== XPC – XPC complex subunit, DNA damage recognition and repair factor in Chlorocebus sabaeus ==

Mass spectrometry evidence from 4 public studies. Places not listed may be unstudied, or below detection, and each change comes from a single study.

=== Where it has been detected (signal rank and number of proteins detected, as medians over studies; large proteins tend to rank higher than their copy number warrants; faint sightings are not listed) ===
* Vero E6 cells  no. 1700 of 5100 (2 studies, 1300 to 2100)
* Vero E6 cells (Chlorocebus sabaeus with Severe acute respiratory syndrome coronavirus 2)  no. 2700 of 4400 (3 studies, 1500 to 2800)
* COS-7 cells  no. 3700 of 7900 (1 study)